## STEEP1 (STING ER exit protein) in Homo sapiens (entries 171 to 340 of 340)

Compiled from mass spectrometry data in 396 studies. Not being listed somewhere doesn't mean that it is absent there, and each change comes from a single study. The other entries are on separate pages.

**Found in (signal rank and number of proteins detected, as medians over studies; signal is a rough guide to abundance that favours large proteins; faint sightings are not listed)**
- Caco-2 cells (Homo sapiens with Severe acute respiratory syndrome coronavirus 2); rank 4100 of 6100 (2 studies, 3200 to 5000)
- breast; rank 4000 of 5900 (1 study)
- melanoma cells; rank 4500 of 7400 (1 study)
- OVCAR-8 cells; rank 4300 of 6600 (1 study)
- HT-29 cells; rank 4800 of 8300 (4 studies, 3400 to 5500)
- GAMG cells; rank 4500 of 7400 (1 study)
- brain endothelial cells; rank 4900 of 8500 (1 study)
- aortic endothelial cells; rank 4900 of 8600 (1 study)
- hTERT RPE-1 cells; rank 4700 of 7800 (2 studies, 4000 to 5400)
- LS180 cells; rank 5600 of 11000 (1 study)
- NB1 cells; rank 4900 of 8300 (2 studies, 4400 to 5400)
- HFFF-TERT fibroblasts (Homo sapiens with human cytomegalovirus); rank 4600 of 7300 (1 study)
- medulloblastoma; rank 4900 of 8200 (1 study)
- KM12SM cells; rank 4400 of 6700 (1 study)
- LPS141 cells; rank 4400 of 6600 (1 study)
- TEX cells; rank 4400 of 6800 (1 study)
- 2-cell embryo; rank 4200 of 6100 (1 study)
- N/TERT-1 keratinocytes; rank 4500 of 6900 (1 study)
- dermal fibroblasts; rank 4700 of 7500 (2 studies, 4000 to 5400)
- medulloblastoma tumor; rank 4900 of 8300 (1 study)
- 22Rv1 cells; rank 4700 of 7300 (1 study)
- embryoid bodies; rank 4600 of 7200 (1 study)
- osteosarcoma cells; rank 4600 of 7100 (1 study)
- lung endothelial cells; rank 5000 of 8500 (1 study)
- BLM cells; rank 4800 of 7700 (1 study)
- HPAC cells; rank 4300 of 6100 (1 study)
- RCC4 cells; rank 4400 of 6300 (1 study)
- WM239A cells; rank 4700 of 7200 (1 study)
- gastric cancer cell lines; rank 4800 of 7500 (1 study)
- SNU-423 cells; rank 4500 of 6600 (1 study)
- BT-20 cells; rank 5000 of 8100 (1 study)
- Hep3B2.1-7 cells; rank 4500 of 6600 (1 study)
- LS1034 cells; rank 5000 of 7900 (1 study)
- kidney endothelial cells; rank 5200 of 8500 (1 study)
- SK-MEL-147 cells; rank 5000 of 8000 (1 study)
- VCaP cells; rank 4700 of 7100 (1 study)
- Caco-2 cells; rank 4900 of 7400 (1 study)
- bone marrow mesenchymal stem cells; rank 4800 of 7100 (1 study)
- cardiac endothelial cells; rank 5300 of 8400 (1 study)
- giant cell tumor of bone cells; rank 4800 of 7000 (1 study)
- prostate cancer cells; rank 4800 of 7100 (3 studies, 990 to 5000)
- Calu-3 cells; rank 5000 of 7400 (1 study)
- lung; rank 5800 of 9800 (2 studies, 5500 to 6000)
- liver endothelial cells; rank 5300 of 8400 (1 study)
- iPSC-derived neural cells; rank 5300 of 8300 (1 study)
- SK-MEL-28 cells; rank 6100 of 11000 (1 study)
- foreskin fibroblasts; rank 5600 of 9000 (1 study)
- PSN1 cells; rank 5600 of 8900 (1 study)
- kidney tubular epithelial cells; rank 5700 of 9200 (1 study)
- HUVEC; rank 5600 of 8900 (2 studies, 5000 to 6200)
- HaCaT cells; rank 5500 of 8400 (3 studies, 2600 to 5500)
- SW1463 cells; rank 5600 of 8600 (1 study)
- blood outgrowth endothelial cells; rank 5500 of 8300 (1 study)
- COR-L24 cells; rank 5600 of 8500 (1 study)
- endothelial colony forming cells; rank 5700 of 8300 (1 study)
- 1321N1 cells; rank 6700 of 11000 (1 study)

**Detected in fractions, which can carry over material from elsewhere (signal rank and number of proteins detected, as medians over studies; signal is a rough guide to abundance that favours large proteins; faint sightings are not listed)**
- IMR-90 cells, soluble fraction; rank 1200 of 7100 (1 study)
- HEK293F cells, nucleus; rank 1100 of 5100 (1 study)

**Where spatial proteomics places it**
- nucleus; Flp-In 293 cells, U2OS cells, iNeurons, CFBE41o- cells

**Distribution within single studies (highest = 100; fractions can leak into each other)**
- embryonic stem cells 100, embryoid bodies 76, foreskin fibroblasts 46
- HEK293T cells 100, CAL-33 cells 55, Jurkat cells 50, SK-N-AS cells 43
- HEK293T cells 100, HCT116 cells 66, U2OS cells 35, RPE1 cells 29
- PH5CH hepatocytes 100, SNU-182 cells 86, HuH-1 cells 80, HepG2 cells 70, down to PLC/PRF/5 cells 37
- NCI-H1975 cells 100, A431 cells 80, Jurkat cells 74, LPS141 cells 72, down to SK-MEL-147 cells 42
- AsPC-1 cells 100, MIA PaCa-2 cells 63, Panc 10.05 cells 54, SW1990 cells 46, down to PANC-1 cells 34
- PH5CM-LTb1 cells 100, PH5CH cells 96, PH5CH-LTm cells 95, SNU-182 cells 84, down to PLC/PRF/5 cells 36
- fractions of neural stem cells: nucleus 100, whole 63, cytosol 42
- K562 cells 100, MOLM-16 cells 55, NOMO-1 cells 47
- fractions of HEK293T cells: whole 100, microsomes 97, REEP5-positive ER membrane vesicles 28

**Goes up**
- human HCT116 colon cancer cells | 40 µM berberine vs DMSO control | 2.3-fold (n=3, technical repeats)
- human HEK293T cells | chronic heat stress 39 °C for 1 day vs 37 °C, wild type | 1.7-fold (n=3)
- human HFFF-TERT fibroblasts | MG132 (from 2 h after infection) vs no MG132, in vaccinia virus infection at 12 h | 1.3-fold (n=3)
- human HT-1080 fibrosarcoma cells | elesclomol with CuCl2 vs vehicle (DMSO) | 1.9-fold (n=3)
- human induced pluripotent stem cells 201B7 vs human dermal fibroblasts HDF1388 in culture | iPSC 201B7 vs parental dermal fibroblasts | 2.1-fold (n=3)
- human K029A melanoma cells | pitavastatin plus GGPP vs pitavastatin alone, in BRAF-inhibitor resistant cells | 1.3-fold (n=3)
- early-stage non-small cell lung cancer tumours | large cell neuroendocrine carcinoma vs adenocarcinoma | 1.5-fold (n=10)
- human MCF7 breast cancer cells | long-term estrogen-deprived (LTED) vs parental, both serum-starved and unstimulated | 1.7-fold (n=3)
- human SH-SY5Y neuroblastoma cells | retinoic acid in 10% FBS for 6 days vs undifferentiated | 1.8-fold (n=3)
- human UM-Chor1 chordoma cells expressing Cas9 | TBXT-inhibiting DARPin D4 vs control DARPin E3_5, both with non-targeting sgRNA | 1.8-fold (n=3)

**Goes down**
- human 22Rv1 prostate cancer cells vs human RWPE-1 benign prostate epithelial cells | 22Rv1 prostate cancer cells vs benign RWPE-1 cells, both in MEM | 1.6-fold (n=3)
- human A549 cells | PR8 wild-type influenza A virus infection vs mock | quantified only in mock (n=6)
- human ASC/TERT1 adipose-derived mesenchymal stem cells carrying an empty vector | osteogenic induction for 14 days vs growth medium (day 0), mock control cells | 2.3-fold (n=3)
- human ASC/TERT1 adipose-derived mesenchymal stem cells carrying a control shRNA vector | osteogenic induction for 14 days vs growth medium (day 0), control shRNA cells | 2.9-fold (n=3)
- chromatin fraction of human BLaER1 cells | 24 h after induction vs uninduced, both DMSO vehicle | 1.5-fold (n=3)
- embryoid bodies differentiated from human HS980 embryonic stem cells vs human HS980 embryonic stem cells | embryoid body differentiation vs undifferentiated stem cells | 1.3-fold (n=3)
- human HCC827 lung adenocarcinoma cells | gefitinib-resistant HCC827/GR vs parental HCC827 | 1.6-fold (n=3)
- human HEK293 cells | BI03058451 (1 µM, 24 h) vs DMSO | 1.4-fold (n=3)
- human HEK293 cells | cycloheximide (100 µg/ml, 24 h) vs DMSO | 1.4-fold (n=3)
- human HEK293 cells | CC-885 (1 µM, 24 h) vs DMSO | 1.5-fold (n=3)
- human HEK293T cells | NDUFA8 knockout vs wild type | 1.5-fold (n=3)
- human HL-60 acute myeloid leukemia cells | venetoclax-azacitidine resistant subline vs parental | 1.9-fold (n=4)
- human imBMEP-A immortalized bone marrow erythroid progenitor cells | day 7 vs day 0 of differentiation | 3.1-fold (n=8)
- NP-40-soluble fraction of human IMR90 lung fibroblasts | replicative senescent vs proliferative, both ATP-supplemented | 1.7-fold (n=4)
- human hiPSC-derived Ngn2-induced neurons vs human hiPSCs | Ngn2-induced neurons (18 days) vs hiPSCs | 2.6-fold (n=2)
- H9 human embryonic stem cells differentiating into induced neurons by NGN2 induction | day 1 vs day 0 of neuronal differentiation | 1.4-fold (n=2)
- H9 human embryonic stem cells differentiating into induced neurons by NGN2 induction | day 2 vs day 0 of neuronal differentiation | 1.4-fold (n=2)
- H9 human embryonic stem cells differentiating into induced neurons by NGN2 induction | day 4 vs day 0 of neuronal differentiation | 1.6-fold (n=2)
- H9 human embryonic stem cells differentiating into induced neurons by NGN2 induction | day 6 vs day 0 of neuronal differentiation | 1.5-fold (n=2); this study has 3 more such comparisons
- human iPSC-derived NGN2-induced glial-free excitatory neurons (igNeurons) differentiated from iPSCs | 9 days of differentiation vs undifferentiated iPSCs | 6.6-fold (n=3)
- human iPSC-derived NGN2-induced glial-free excitatory neurons (igNeurons) differentiated from iPSCs | day 40 neurons vs undifferentiated iPSCs | quantified only in iPSC day 0 (n=3)
- human iPSC-derived cells carrying doxycycline-inducible NGN2, cultured feeder-free | day 7 of neuronal induction vs undifferentiated iPSCs | 1.6-fold (n=3)
- human iPSC-derived cells carrying doxycycline-inducible NGN2, cultured feeder-free | day 14 of neuronal induction vs undifferentiated iPSCs | 1.8-fold (n=3)
- human KOLF2.1J iPSCs differentiated into neurons in culture | day 7 of neuronal differentiation vs undifferentiated iPSCs | 3.7-fold (n=5)
- human NGN3-inducible iPSC-derived neurons (NGN3m line) differentiated in culture | day 5 vs day 0 of doxycycline-induced NGN3 differentiation | 1.9-fold (n=3)
- human NGN3-inducible iPSC-derived neurons (NGN3m line) differentiated in culture | day 5 vs day 3 of doxycycline-induced NGN3 differentiation | 1.7-fold (n=3)
- human Ff-I01 iPSCs differentiated into hepatocyte-like cells in 2D culture | day 11 of differentiation vs day 0 iPSCs | 1.5-fold (n=3)
- human Ff-I01 iPSCs differentiated into hepatocyte-like cells in 2D culture | day 13 of differentiation vs day 0 iPSCs | 1.9-fold (n=3)
- human Ff-I01 iPSCs differentiated into hepatocyte-like cells in 2D culture | day 17 of differentiation vs day 0 iPSCs | 2.2-fold (n=2)
- human Ff-I01 iPSCs differentiated into hepatocyte-like cells in 2D culture | day 21 of differentiation vs day 0 iPSCs | 3.3-fold (n=3)
- chronically BRAF-inhibitor adapted human K029A melanoma cells | pitavastatin (24 h) vs DMSO, in LacZ-expressing cells | 1.3-fold (n=3)
- lysosomes isolated by Lyso-IP from human K562 CRISPRi cells (total lysosomal extract) | ATP6V1E1 knockdown vs non-targeting control | 2.2-fold (n=3)
- human K562 chronic myeloid leukemia cells and their imatinib-resistant derivative ImR | imatinib-resistant ImR vs parental K562, both drug-free | 1.5-fold (n=4)
- human LUHMES cells differentiated towards neurons in culture | day 15 of differentiation vs day 0, wild type | 2-fold (n=3)
- human MDA-MB-231 breast cancer cells | palbociclib (7 days) vs DMSO, in serum-containing medium | 2.6-fold (n=2)
- human MDA-MB-231 breast cancer cells | palbociclib (7 days) vs DMSO, serum-free medium for the last 24 h | 2-fold (n=3)
- human MM1.S multiple myeloma cells | dexamethasone plus spironolactone 10 µM vs dexamethasone alone | 1.5-fold (n=4)
- human MOLM-14 acute myeloid leukemia cells | 100 nM crenolanib vs DMSO control | 1.4-fold (n=3)
- human NCI-H660 cells | compound T (48 h) vs DMSO | 1.9-fold (n=3)
- human PANC-1 pancreatic cancer cells | PRLX-93936 (500 nM, 10 h) vs DMSO | 1.5-fold (n=3)
- human PC3 cells | compound T (48 h) vs DMSO | 1.7-fold (n=3)
- human RC-K8 lymphoma cell clones | ZNF217 knockout vs wild type | 1.3-fold (n=4)
- human ReNcell neural stem cells differentiated into neurons | day 3 vs day 0 of neuronal induction, 2D culture | 1.5-fold (n=2)
- human ReNcell neural stem cells differentiated into neurons | day 8 vs day 0 of neuronal induction, 2D culture | 2-fold (n=2)
- human ReNcell neural stem cells differentiated into neurons | day 18 vs day 0 of neuronal induction, 2D culture | 2-fold (n=2)
- human ReNcell neural stem cells differentiated into neurons | day 3 vs day 0 of neuronal induction, 3D culture | 1.6-fold (n=2); this study has 2 more such comparisons
- human SH-SY5Y neuroblastoma cells | differentiation for 10 days vs undifferentiated, wild type | 1.5-fold (n=3)
- PMA-differentiated human THP-1 macrophages | MVA infection with cytosine arabinoside (12 h) vs mock-infected (12 h) | 1.3-fold (n=2)
- human U1 promonocytic cells latently infected with HIV-1 | DON plus prostratin vs untreated | 1.3-fold (n=3)
- human U251 glioblastoma cells under continuous temozolomide treatment | temozolomide for 6 days vs untreated | 1.9-fold (n=5)
- chromatin fraction of human U2OS ARH3 knockout cells | olaparib vs DMSO, both ARH3 knockout with 90 min H2O2 | 1.6-fold (n=4)
- human U937 promonocytic cells | DON vs untreated | 1.5-fold (n=3)
- human U937 promonocytic cells | DON plus prostratin vs untreated | 1.5-fold (n=3)

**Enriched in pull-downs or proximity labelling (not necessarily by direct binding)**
- glutathione-Sepharose pull-downs from human 293T cell lysate | GST-Spike tail (1237-1273) pull-down vs GST alone | quantified only in Full tail (n=3)
- streptavidin pull-downs of biotinylated proteins from human cells expressing TurboID constructs | TurboID-KCNK3 pull-down vs YFP or empty-vector control | quantified only in TurboID-KCNK3 (n=4)
- streptavidin pull-downs from human cells expressing miniTurbo-OPTN-GFP | biotin labeling vs no biotin, both after bafilomycin A1 pretreatment | 4.7-fold (n=4)
- BioID proximity-labeling pull-downs from human Flp-In T-REx 293 cells | BirA-ADAR1 p110 vs BirA-GFP, untreated | 3.3-fold (n=3)
- BioID proximity-labeling pull-downs from human Flp-In T-REx 293 cells | BirA-ADAR1 p110 vs BirA-GFP, both interferon alpha 2a treated | 3.1-fold (n=3)
- BioID proximity-labeling pull-downs from human Flp-In T-REx 293 cells | BirA-ADAR1 p110 vs BirA-GFP, both poly(I:C) treated | 2.4-fold (n=3)
- proximity-labelled proteins in human Flp-In T-REx 293 UPF3B knockout cells | TurboID-UPF3B wild type vs TurboID control | 2.6-fold (n=3)
- streptavidin pull-downs of biotinylated proteins from human HEK293 Flp-In T-REx cells expressing FLAG-TurboID constructs | full-length RNPS1-TurboID vs NLS-TurboID control | 3.2-fold (n=4)
- streptavidin pull-downs of biotinylated proteins from human HEK293 Flp-In T-REx cells expressing Myc-UltraID constructs | full-length RNPS1-UltraID vs NLS-UltraID control | quantified only in RNPS1 full-length (n=4)
- streptavidin pull-downs of biotinylated proteins from human Flp-In T-REx HEK293 cells | TurboID-SCAPER pull-down vs untagged cells, both with combretastatin A4 | quantified only in SCAPER CA4 (n=2)
- streptavidin pull-downs of biotinylated proteins from human HEK293 Flp-In T-REx cells | BioID2-RPA3 pull-down vs parental cells without bait, untreated | quantified only in RPA3 untreated (n=3)
- streptavidin pull-downs from human HEK293 cells | EHMT2-BirA*Flag pull-down vs BirA*Flag alone | 4.2-fold (n=3)
- pull-downs with recombinant AMP-Rlig1 from lysates of human HEK293 Rlig1-knockout cells vs pull-downs with beads alone from lysates of human HEK293 Rlig1-knockout cells | AMP-Rlig1 pull-down vs bead control, unstressed cells | quantified only in AMP-Rlig1 (n=3)
- pull-downs with recombinant K57A-Rlig1 from lysates of human HEK293 Rlig1-knockout cells vs pull-downs with beads alone from lysates of human HEK293 Rlig1-knockout cells | K57A-Rlig1 pull-down vs bead control, unstressed cells | quantified only in K57A-Rlig1 (n=3)
- pull-downs with recombinant AMP-Rlig1 from lysates of human HEK293 Rlig1-knockout cells vs pull-downs with beads alone from lysates of human HEK293 Rlig1-knockout cells | AMP-Rlig1 pull-down vs bead control, menadione-treated cells | 5-fold (n=3)
- pull-downs with recombinant K57A-Rlig1 from lysates of human HEK293 Rlig1-knockout cells vs pull-downs with beads alone from lysates of human HEK293 Rlig1-knockout cells | K57A-Rlig1 pull-down vs bead control, menadione-treated cells | 4.1-fold (n=3)
- anti-FLAG pull-downs from human HEK293T cells | FLAG-SCRIB pull-down vs control pull-down | quantified only in SCRIB bait (n=9)
- human 293T cells | organic solvent extraction of cross-linked nucleic acid-protein complexes vs total cell lysate | 4.4-fold (n=3)
- BioID proximity-labeling samples from human HEK293T cells | DDX21 wild-type BioID vs GFP BioID control | 2.4-fold (n=3)
- streptavidin pull-downs of biotinylated proteins from human HEK293T cells expressing BioID-Myc constructs | BioID-Myc-EYA4 pull-down vs BioID-Myc alone | 3-fold (n=4)
- anti-FLAG pull-downs from human HEK293T cells transiently transfected with 3xFLAG constructs | 3xFLAG-DIDO1 ΔN pull-down vs empty vector | 3.6-fold (n=3)
- anti-FLAG pull-downs from human HEK293T cells transiently transfected with 3xFLAG constructs | 3xFLAG-DIDO3 ΔN pull-down vs empty vector | 2.4-fold (n=3)
- anti-FLAG pull-downs from human HEK293T cells transfected with N-terminal Strep-Flag-tagged constructs | CEP70 CC1-2 fragment pull-down vs RAF1 control pull-down | 3.2-fold (n=6)
- streptavidin pull-downs of biotinylated proteins from human HEK-293T cells transduced with lentiviral constructs | TurboID::SQSTM1 pull-down vs TurboID alone | 15-fold (n=4)
- streptavidin bead pull-downs from lysate of human INA-6 myeloma cells | probe BG135 pull-down vs control beads | quantified only in probe BG135 (n=3)
- pull-downs from a mixed lysate of human Jurkat, MCF-7, MV4-11 and SK-N-BE2 cells | DDR1 pY484 phosphopeptide pull-down vs blocked beads | 2.8-fold (n=14, technical repeats)
- streptavidin pull-downs of biotinylated proteins from human MRC-5/hTERT lung fibroblasts expressing TurboID fusions | IRF9-TurboID vs TurboID-GFP, both with IFN-α2 for 120 min | quantified only in IRF9 120 min (n=3)
- streptavidin pull-downs of biotinylated proteins from human RKO cells expressing TurboID-TRIM52 vs streptavidin pull-downs of biotinylated proteins from human RKO cells expressing TurboID-EGFP | TurboID-TRIM52 pull-down vs TurboID-EGFP pull-down, both untreated | 2.7-fold (n=3)
- streptavidin pull-downs from human U2OS cell lines stably expressing TurboID constructs | TurboID-PML wild type vs TurboID alone | quantified only in PML WT (n=3)
- streptavidin pull-downs from human U2OS cell lines stably expressing TurboID constructs | TurboID-PML wild type vs TurboID alone, both with arsenic trioxide | quantified only in PML WT ATO (n=3)
- streptavidin pull-downs from human U2OS cells expressing myc-BirA* constructs | myc-BirA*-TLE3 proximity labelling vs myc-BirA* alone | 2-fold (n=2)

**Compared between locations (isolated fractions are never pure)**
- Homo sapiens CD4+ T cells | nucleus vs cytosol, resting cells | 2.2-fold higher (n=3)
- Homo sapiens | foreskin fibroblasts vs H9 embryonic stem cells | 1.7-fold lower (n=3)
- Homo sapiens | foreskin fibroblasts vs HS980 embryonic stem cells | 2.2-fold lower (n=3)
- Homo sapiens HEK293F cells | nuclear fraction vs cytoplasmic fraction | 6.2-fold higher (n=4)
- Homo sapiens | hiPS cells vs HEK293 cells, both carrying inducible KRAB-dCas9 | 4-fold lower (n=3)
- human neural stem cells | nucleus vs whole cell input | 1.6-fold higher (n=4)
- human neural stem cells | nucleus vs cytosol | 2.4-fold higher (n=4)